Schizosaccharomyces pombe cao1 Copper amine oxidase 1 [Q9P7F2]

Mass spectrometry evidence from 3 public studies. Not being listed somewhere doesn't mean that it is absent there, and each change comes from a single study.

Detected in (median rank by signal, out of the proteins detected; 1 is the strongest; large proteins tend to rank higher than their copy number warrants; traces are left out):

- cultured cells — rank 1100 of 1800 (2 studies, 760 to 1400)

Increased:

- thiamine (4 h, slp1 repression) vs 0 h — fission yeast p41-nmt1:slp1 cells grown in EMM — 1.5-fold (n=4)
- thiamine (5 h, slp1 repression) vs 0 h — fission yeast p41-nmt1:slp1 cells grown in EMM — 1.5-fold (n=4)
- phosphate-free medium for 4 h vs before starvation — Schizosaccharomyces pombe whole-cell lysates — 2.8-fold
- phosphate-free medium for 8 h vs before starvation — Schizosaccharomyces pombe whole-cell lysates — 3.7-fold
- phosphate-free medium for 12 h vs before starvation — Schizosaccharomyces pombe whole-cell lysates — 4.1-fold
- phosphate-free medium for 24 h vs before starvation — Schizosaccharomyces pombe whole-cell lysates — 4.1-fold